Intracellular metabolites in human BT-474 breast cancer cells after 5 mM dimethylmalonate versus vehicle

BT-474 human breast cancer cells were exposed to 5 mM dimethylmalonate or vehicle for 24 hours, and intracellular metabolites were measured with a targeted positive-mode panel. Dimethylmalonate enters cells and is hydrolysed to malonate, which inhibits succinate dehydrogenase and can be converted to malonyl-CoA.

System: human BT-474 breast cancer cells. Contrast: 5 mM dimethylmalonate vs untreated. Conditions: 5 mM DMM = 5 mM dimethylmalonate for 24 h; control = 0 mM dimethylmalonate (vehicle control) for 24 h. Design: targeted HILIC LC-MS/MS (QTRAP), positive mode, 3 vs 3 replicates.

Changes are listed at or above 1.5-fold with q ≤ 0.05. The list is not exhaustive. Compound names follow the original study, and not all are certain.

Of 32 compounds tested, none was higher and 1 lower in “5 mM DMM” than in “control”.

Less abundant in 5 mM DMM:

| molecule | fold change | consistent replicates |
| --- | --- | --- |
| Biotin | 1.7× | 3/3 |

Biotin falls 1.7-fold at this dose. Biotin is the cofactor of acetyl-CoA carboxylase and other carboxylases.